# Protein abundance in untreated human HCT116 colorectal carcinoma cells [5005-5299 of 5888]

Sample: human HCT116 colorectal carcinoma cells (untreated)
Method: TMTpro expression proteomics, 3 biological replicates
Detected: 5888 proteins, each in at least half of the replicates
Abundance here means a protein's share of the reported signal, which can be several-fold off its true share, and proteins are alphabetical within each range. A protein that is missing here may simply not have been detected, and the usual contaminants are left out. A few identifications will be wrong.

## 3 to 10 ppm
AAK1, AP2-associated protein kinase 1 [Q2M2I8]
ABHD17B, Alpha/beta hydrolase domain-containing protein 17B [Q5VST6]
ACAD10, Acyl-CoA dehydrogenase family member 10 [Q6JQN1]
ACSL1, Long-chain-fatty-acid--CoA ligase 1 [P33121]
ACTR8, Actin-related protein 8 [Q9H981]
ACYP2, Acylphosphatase-2 [P14621]
AHDC1, Transcription factor Gibbin [Q5TGY3]
AHNAK2, Protein AHNAK2 [Q8IVF2]
AMOTL2, Angiomotin-like protein 2 [Q9Y2J4]
ANAPC16, Anaphase-promoting complex subunit 16 [Q96DE5]
ANKZF1, tRNA endonuclease ANKZF1 [Q9H8Y5]
APOL2, Apolipoprotein L2 [Q9BQE5]
APOOL, MICOS complex subunit MIC27 [Q6UXV4]
ARFGEF1, Brefeldin A-inhibited guanine nucleotide-exchange protein 1 [Q9Y6D6]
ARHGEF35, Rho guanine nucleotide exchange factor 35 [A5YM69]
ARID4B, AT-rich interactive domain-containing protein 4B [Q4LE39]
ATP13A1, Endoplasmic reticulum transmembrane helix translocase [Q9HD20]
ATP6AP2, Renin receptor [O75787]
BCKDHA, 2-oxoisovalerate dehydrogenase subunit alpha, mitochondrial [P12694]
BCR, Breakpoint cluster region protein [P11274]
C2CD5, C2 domain-containing protein 5 [Q86YS7]
C2orf49, Ashwin [Q9BVC5]
CAMK4, Calcium/calmodulin-dependent protein kinase type IV [Q16566]
CAP2, Adenylyl cyclase-associated protein 2 [P40123]
CCDC134, Coiled-coil domain-containing protein 134 [Q9H6E4]
CCDC174, Coiled-coil domain-containing protein 174 [Q6PII3]
CDC42SE2, CDC42 small effector protein 2 [Q9NRR3]
CENPE, Centromere-associated protein E [Q02224]
CENPN, Centromere protein N [Q96H22]
CENPQ, Centromere protein Q [Q7L2Z9]
CEP83, Centrosomal protein of 83 kDa [Q9Y592]
CEPT1, Choline/ethanolaminephosphotransferase 1 [Q9Y6K0]
CFAP418, Cilia- and flagella-associated protein 418 [Q96NL8]
CHD1L, Chromodomain-helicase-DNA-binding protein 1-like [Q86WJ1]
CHD8, Chromodomain-helicase-DNA-binding protein 8 [Q9HCK8]
CKAP2L, Cytoskeleton-associated protein 2-like [Q8IYA6]
CMTM6, CKLF-like MARVEL transmembrane domain-containing protein 6 [Q9NX76]
COBLL1, Cordon-bleu protein-like 1 [Q53SF7]
COL12A1, Collagen alpha-1(XII) chain [Q99715]
COL6A2, Collagen alpha-2(VI) chain [P12110]
CSPP1, Centrosome and spindle pole-associated protein 1 [Q1MSJ5]
DCAF10, DDB1- and CUL4-associated factor 10 [Q5QP82]
DDX28, Probable ATP-dependent RNA helicase DDX28 [Q9NUL7]
DNAJB2, DnaJ homolog subfamily B member 2 [P25686]
DNAJB8, DnaJ homolog subfamily B member 8 [Q8NHS0]
DUSP11, RNA/RNP complex-1-interacting phosphatase [O75319]
DVL1, Segment polarity protein dishevelled homolog DVL-1 [O14640]
EIF4G3, Eukaryotic translation initiation factor 4 gamma 3 [O43432]
ELF2, ETS-related transcription factor Elf-2 [Q15723]
ELMOD2, ELMO domain-containing protein 2 [Q8IZ81]
EOGT, EGF domain-specific O-linked N-acetylglucosamine transferase [Q5NDL2]
ERGIC1, Endoplasmic reticulum-Golgi intermediate compartment protein 1 [Q969X5]
ERICH1, Glutamate-rich protein 1 [Q86X53]
ESRP2, Epithelial splicing regulatory protein 2 [Q9H6T0]
FAM83F, Protein FAM83F [Q8NEG4]
FAS, Tumor necrosis factor receptor superfamily member 6 [P25445]
FDFT1, Squalene synthase [P37268]
FGF2, Fibroblast growth factor 2 [P09038]
FIBP, Acidic fibroblast growth factor intracellular-binding protein [O43427]
FNDC3B, Fibronectin type III domain-containing protein 3B [Q53EP0]
FUT11, GDP-fucose protein O-fucosyltransferase 4 [Q495W5]
GALNT14, Polypeptide N-acetylgalactosaminyltransferase 14 [Q96FL9]
GDAP1, Ganglioside-induced differentiation-associated protein 1 [Q8TB36]
GGA2, ADP-ribosylation factor-binding protein GGA2 [Q9UJY4]
GMEB2, Glucocorticoid modulatory element-binding protein 2 [Q9UKD1]
GNAQ, Guanine nucleotide-binding protein G(q) subunit alpha [P50148]
GNPAT, Dihydroxyacetone phosphate acyltransferase [O15228]
HAUS5, HAUS augmin-like complex subunit 5 [O94927]
HERC5, E3 ISG15--protein ligase HERC5 [Q9UII4]
HSD17B7, 3-keto-steroid reductase/17-beta-hydroxysteroid dehydrogenase 7 [P56937]
HYI, Putative hydroxypyruvate isomerase [Q5T013]
IFRD1, Interferon-related developmental regulator 1 [O00458]
IFT43, Intraflagellar transport protein 43 homolog [Q96FT9]
ING3, Inhibitor of growth protein 3 [Q9NXR8]
IPO8, Importin-8 [O15397]
IRF2BP1, Interferon regulatory factor 2-binding protein 1 [Q8IU81]
IRF6, Interferon regulatory factor 6 [O14896]
KATNB1, Katanin p80 WD40 repeat-containing subunit B1 [Q9BVA0]
KDM1B, Lysine-specific histone demethylase 2 [Q8NB78]
KDSR, 3-ketodihydrosphingosine reductase [Q06136]
KIAA1217, Sickle tail protein homolog [Q5T5P2]
KIDINS220, Kinase D-interacting substrate of 220 kDa [Q9ULH0]
KIFAP3, Kinesin-associated protein 3 [Q92845]
KYAT1, Kynurenine--oxoglutarate transaminase 1 [Q16773]
LENG1, Leukocyte receptor cluster member 1 [Q96BZ8]
LIAS, Lipoyl synthase, mitochondrial [O43766]
LMAN2L, VIP36-like protein [Q9H0V9]
LRCH3, DISP complex protein LRCH3 [Q96II8]
LRIF1, Ligand-dependent nuclear receptor-interacting factor 1 [Q5T3J3]
LRRC41, Leucine-rich repeat-containing protein 41 [Q15345]
MAN1A1, Mannosyl-oligosaccharide 1,2-alpha-mannosidase IA [P33908]
MAVS, Mitochondrial antiviral-signaling protein [Q7Z434]
MED27, Mediator of RNA polymerase II transcription subunit 27 [Q6P2C8]
MELTF, Melanotransferrin [P08582]
METAP1D, Methionine aminopeptidase 1D, mitochondrial [Q6UB28]
METTL21A, Protein N-lysine methyltransferase METTL21A [Q8WXB1]
MIS12, Protein MIS12 homolog [Q9H081]
MRM1, rRNA methyltransferase 1, mitochondrial [Q6IN84]
MRPL23, Large ribosomal subunit protein uL23m [Q16540]
MRPS25, Small ribosomal subunit protein mS25 [P82663]
MTCH2, Mitochondrial carrier homolog 2 [Q9Y6C9]
MTCL2, Microtubule cross-linking factor 2 [O94964]
MTX3, Metaxin-3 [Q5HYI7]
MUL1, Mitochondrial ubiquitin ligase activator of NFKB 1 [Q969V5]
MYL12A, Myosin regulatory light chain 12A [P19105]
MYO19, Unconventional myosin-XIX [Q96H55]
NARF, Nuclear prelamin A recognition factor [Q9UHQ1]
NCOA3, Nuclear receptor coactivator 3 [Q9Y6Q9]
NEIL2, Endonuclease 8-like 2 [Q969S2]
NEPRO, Nucleolus and neural progenitor protein [Q6NW34]
NFATC3, Nuclear factor of activated T-cells, cytoplasmic 3 [Q12968]
NFRKB, Nuclear factor related to kappa-B-binding protein [Q6P4R8]
NKAPD1, Uncharacterized protein NKAPD1 [Q6ZUT1]
NOCT, Nocturnin [Q9UK39]
NRBF2, Nuclear receptor-binding factor 2 [Q96F24]
NSD1, Histone-lysine N-methyltransferase, H3 lysine-36 specific [Q96L73]
NSD3, Histone-lysine N-methyltransferase NSD3 [Q9BZ95]
NUBPL, Iron-sulfur cluster transfer protein NUBPL [Q8TB37]
NUDT14, Uridine diphosphate glucose pyrophosphatase NUDT14 [O95848]
OCIAD2, OCIA domain-containing protein 2 [Q56VL3]
OPLAH, 5-oxoprolinase [O14841]
ORC4, Origin recognition complex subunit 4 [O43929]
OSGIN1, Oxidative stress-induced growth inhibitor 1 [Q9UJX0]
OVCA2, Esterase OVCA2 [Q8WZ82]
PAQR7, Membrane progestin receptor alpha [Q86WK9]
PARD6G, Partitioning defective 6 homolog gamma [Q9BYG4]
PDE4DIP, Myomegalin [Q5VU43]
PGM2L1, Glucose 1,6-bisphosphate synthase [Q6PCE3]
PHKG2, Phosphorylase b kinase gamma catalytic chain, liver/testis isoform [P15735]
PI4K2A, Phosphatidylinositol 4-kinase type 2-alpha [Q9BTU6]
PIGS, GPI-anchor transamidase component PIGS [Q96S52]
PIK3C2A, Phosphatidylinositol 4-phosphate 3-kinase C2 domain-containing subunit alpha [O00443]
PIPSL, Putative PIP5K1A and PSMD4-like protein [A2A3N6]
PKLR, Pyruvate kinase PKLR [P30613]
PLEKHA1, Pleckstrin homology domain-containing family A member 1 [Q9HB21]
PLEKHA3, Pleckstrin homology domain-containing family A member 3 [Q9HB20]
PNPLA6, Patatin-like phospholipase domain-containing protein 6 [Q8IY17]
POLE, DNA polymerase epsilon catalytic subunit A [Q07864]
PPP1R12C, Protein phosphatase 1 regulatory subunit 12C [Q9BZL4]
PRKAB1, 5'-AMP-activated protein kinase subunit beta-1 [Q9Y478]
PTCD1, Pentatricopeptide repeat-containing protein 1, mitochondrial [O75127]
PTDSS1, Phosphatidylserine synthase 1 [P48651]
PTDSS2, Phosphatidylserine synthase 2 [Q9BVG9]
PUS7L, Pseudouridylate synthase PUS7L [Q9H0K6]
RAB31, Ras-related protein Rab-31 [Q13636]
RAD51, DNA repair protein RAD51 homolog 1 [Q06609]
RAPH1, Ras-associated and pleckstrin homology domains-containing protein 1 [Q70E73]
RASAL2, Ras GTPase-activating protein nGAP [Q9UJF2]
RB1CC1, RB1-inducible coiled-coil protein 1 [Q8TDY2]
RBM6, RNA-binding protein 6 [P78332]
RCCD1, RCC1 domain-containing protein 1 [A6NED2]
RCOR3, REST corepressor 3 [Q9P2K3]
RDH10, Retinol dehydrogenase 10 [Q8IZV5]
RETREG3, Reticulophagy regulator 3 [Q86VR2]
RGS3, Regulator of G-protein signaling 3 [P49796]
RIC8A, Chaperone Ric-8A [Q9NPQ8]
RILPL1, RILP-like protein 1 [Q5EBL4]
RIPOR1, Rho family-interacting cell polarization regulator 1 [Q6ZS17]
RRN3, RNA polymerase I-specific transcription initiation factor RRN3 [Q9NYV6]
RYR2, Ryanodine receptor 2 [Q92736]
SAR1B, Small COPII coat GTPase SAR1B [Q9Y6B6]
SARG, Specifically androgen-regulated gene protein [Q9BW04]
SENP3, Sentrin-specific protease 3 [Q9H4L4]
SGO2, Shugoshin 2 [Q562F6]
SIRT6, NAD-dependent protein deacylase sirtuin-6 [Q8N6T7]
SLC7A1, High affinity cationic amino acid transporter 1 [P30825]
SMURF2, E3 ubiquitin-protein ligase SMURF2 [Q9HAU4]
SMYD4, Protein-lysine N-methyltransferase SMYD4 [Q8IYR2]
SNIP1, Smad nuclear-interacting protein 1 [Q8TAD8]
SNX4, Sorting nexin-4 [O95219]
SPOP, Speckle-type POZ protein [O43791]
STK32C, Serine/threonine-protein kinase 32C [Q86UX6]
STK38L, Serine/threonine-protein kinase 38-like [Q9Y2H1]
STX10, Syntaxin-10 [O60499]
SYNJ1, Synaptojanin-1 [O43426]
TAF1C, TATA box-binding protein-associated factor RNA polymerase I subunit C [Q15572]
TARS2, Threonine--tRNA ligase, mitochondrial [Q9BW92]
TFDP1, Transcription factor Dp-1 [Q14186]
TLK1, Serine/threonine-protein kinase tousled-like 1 [Q9UKI8]
TM9SF4, Transmembrane 9 superfamily member 4 [Q92544]
TMCO1, Calcium load-activated calcium channel [Q9UM00]
TMED3, Transmembrane emp24 domain-containing protein 3 [Q9Y3Q3]
TMUB1, Transmembrane and ubiquitin-like domain-containing protein 1 [Q9BVT8]
TMUB2, Transmembrane and ubiquitin-like domain-containing protein 2 [Q71RG4]
TPM1, Tropomyosin alpha-1 chain [P09493]
TRAPPC12, Trafficking protein particle complex subunit 12 [Q8WVT3]
TRIM56, E3 ubiquitin-protein ligase TRIM56 [Q9BRZ2]
TRPT1, tRNA 2'-phosphotransferase 1 [Q86TN4]
TTC39A, Tetratricopeptide repeat protein 39A [Q5SRH9]
TXNL4B, Thioredoxin-like protein 4B [Q9NX01]
UBE2G2, Ubiquitin-conjugating enzyme E2 G2 [P60604]
UBE2J1, Ubiquitin-conjugating enzyme E2 J1 [Q9Y385]
USP54, Ubiquitin carboxyl-terminal hydrolase 54 [Q70EL1]
UXS1, UDP-glucuronic acid decarboxylase 1 [Q8NBZ7]
VNN1, Pantetheinase [O95497]
VPS18, Vacuolar protein sorting-associated protein 18 homolog [Q9P253]
WDR54, WD repeat-containing protein 54 [Q9H977]
XYLB, Xylulose kinase [O75191]
YBEY, Endoribonuclease YbeY [P58557]
YEATS2, YEATS domain-containing protein 2 [Q9ULM3]
YIPF5, Protein YIPF5 [Q969M3]
YTHDF1, YTH domain-containing family protein 1 [Q9BYJ9]
ZKSCAN8, Zinc finger protein with KRAB and SCAN domains 8 [Q15776]
ZMYM1, Zinc finger MYM-type protein 1 [Q5SVZ6]
ZNF440, Zinc finger protein 440 [Q8IYI8]
ZNG1C, Zinc-regulated GTPase metalloprotein activator 1C [Q5JTY5]

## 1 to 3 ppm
AHCYL2, Adenosylhomocysteinase 3 [Q96HN2]
ANKRD31, Ankyrin repeat domain-containing protein 31 [Q8N7Z5]
APTX, Aprataxin [Q7Z2E3]
ARAP1, Arf-GAP with Rho-GAP domain, ANK repeat and PH domain-containing protein 1 [Q96P48]
BCAM, Basal cell adhesion molecule [P50895]
BCKDHB, 2-oxoisovalerate dehydrogenase subunit beta, mitochondrial [P21953]
BRIP1, Fanconi anemia group J protein [Q9BX63]
C1orf198, Uncharacterized protein C1orf198 [Q9H425]
CCDC88A, Girdin [Q3V6T2]
CCNE1, G1/S-specific cyclin-E1 [P24864]
CHMP6, Charged multivesicular body protein 6 [Q96FZ7]
CIB1, Calcium and integrin-binding protein 1 [Q99828]
COL1A1, Collagen alpha-1(I) chain [P02452]
COQ8B, Atypical kinase COQ8B, mitochondrial [Q96D53]
COX20, Cytochrome c oxidase assembly protein COX20, mitochondrial [Q5RI15]
CXXC5, CXXC-type zinc finger protein 5 [Q7LFL8]
CYB5R1, NADH-cytochrome b5 reductase 1 [Q9UHQ9]
DEGS1, Sphingolipid delta(4)-desaturase DES1 [O15121]
DGKA, Diacylglycerol kinase alpha [P23743]
DHRS4, Dehydrogenase/reductase SDR family member 4 [Q9BTZ2]
DHX32, Putative pre-mRNA-splicing factor ATP-dependent RNA helicase DHX32 [Q7L7V1]
DOCK9, Dedicator of cytokinesis protein 9 [Q9BZ29]
DOK1, Docking protein 1 [Q99704]
ELMO2, Engulfment and cell motility protein 2 [Q96JJ3]
EP300, Histone acetyltransferase p300 [Q09472]
ETV3, ETS translocation variant 3 [P41162]
EXO1, Exonuclease 1 [Q9UQ84]
FIGNL1, Fidgetin-like protein 1 [Q6PIW4]
FURIN, Furin [P09958]
GEMIN8, Gem-associated protein 8 [Q9NWZ8]
GRN, Progranulin [P28799]
GTF2H5, General transcription factor IIH subunit 5 [Q6ZYL4]
HEATR5A, HEAT repeat-containing protein 5A [Q86XA9]
HMG20B, SWI/SNF-related matrix-associated actin-dependent regulator of chromatin subfamily E member 1-related [Q9P0W2]
IBTK, Inhibitor of Bruton tyrosine kinase [Q9P2D0]
INO80C, INO80 complex subunit C [Q6PI98]
JAG2, Protein jagged-2 [Q9Y219]
KAT5, Histone acetyltransferase KAT5 [Q92993]
KHK, Ketohexokinase [P50053]
LPCAT4, Lysophospholipid acyltransferase LPCAT4 [Q643R3]
MAFG, Transcription factor MafG [O15525]
MAP1A, Microtubule-associated protein 1A [P78559]
MARCHF5, E3 ubiquitin-protein ligase MARCHF5 [Q9NX47]
MCM3AP, Germinal-center associated nuclear protein [O60318]
MED13, Mediator of RNA polymerase II transcription subunit 13 [Q9UHV7]
MED15, Mediator of RNA polymerase II transcription subunit 15 [Q96RN5]
METTL8, tRNA N(3)-cytidine methyltransferase METTL8, mitochondrial [Q9H825]
MICAL3, [F-actin]-monooxygenase MICAL3 [Q7RTP6]
MOCOS, Molybdenum cofactor sulfurase [Q96EN8]
MON1B, Vacuolar fusion protein MON1 homolog B [Q7L1V2]
MPP1, 55 kDa erythrocyte membrane protein [Q00013]
MTHFD2L, Bifunctional methylenetetrahydrofolate dehydrogenase/cyclohydrolase 2, mitochondrial [Q9H903]
MYO5B, Unconventional myosin-Vb [Q9ULV0]
NBEAL2, Neurobeachin-like protein 2 [Q6ZNJ1]
NCKIPSD, NCK-interacting protein with SH3 domain [Q9NZQ3]
NCOA2, Nuclear receptor coactivator 2 [Q15596]
NMU, Neuromedin-U [P48645]
NOPCHAP1, NOP protein chaperone 1 [Q8N5I9]
OSBPL6, Oxysterol-binding protein-related protein 6 [Q9BZF3]
PAPOLG, Poly(A) polymerase gamma [Q9BWT3]
PGK2, Phosphoglycerate kinase 2 [P07205]
PLEKHM2, Pleckstrin homology domain-containing family M member 2 [Q8IWE5]
PRORP, Mitochondrial ribonuclease P catalytic subunit [O15091]
PTPN13, Tyrosine-protein phosphatase non-receptor type 13 [Q12923]
PTPN6, Tyrosine-protein phosphatase non-receptor type 6 [P29350]
RDH14, Retinol dehydrogenase 14 [Q9HBH5]
RHOB, Rho-related GTP-binding protein RhoB [P62745]
RMI1, RecQ-mediated genome instability protein 1 [Q9H9A7]
RNASEH2C, Ribonuclease H2 subunit C [Q8TDP1]
SIN3B, Paired amphipathic helix protein Sin3b [O75182]
SLC39A7, Zinc transporter SLC39A7 [Q92504]
SMAD5, Mothers against decapentaplegic homolog 5 [Q99717]
SNAP47, Synaptosomal-associated protein 47 [Q5SQN1]
SNAPIN, SNARE-associated protein Snapin [O95295]
SNTB2, Beta-2-syntrophin [Q13425]
SP2, Transcription factor Sp2 [Q02086]
TASOR, Protein TASOR [Q9UK61]
TESC, Calcineurin B homologous protein 3 [Q96BS2]
TICRR, Treslin [Q7Z2Z1]
TIMM17A, Mitochondrial import inner membrane translocase subunit Tim17-A [Q99595]
TMEM126A, Transmembrane protein 126A [Q9H061]
TOX2, TOX high mobility group box family member 2 [Q96NM4]
TRAF4, TNF receptor-associated factor 4 [Q9BUZ4]
TSC22D4, TSC22 domain family protein 4 [Q9Y3Q8]
UBE2D1, Ubiquitin-conjugating enzyme E2 D1 [P51668]
USP34, Ubiquitin carboxyl-terminal hydrolase 34 [Q70CQ2]
WASHC5, WASH complex subunit 5 [Q12768]
ZC3H12C, Probable ribonuclease ZC3H12C [Q9C0D7]
ZNF891, Zinc finger protein 891 [A8MT65]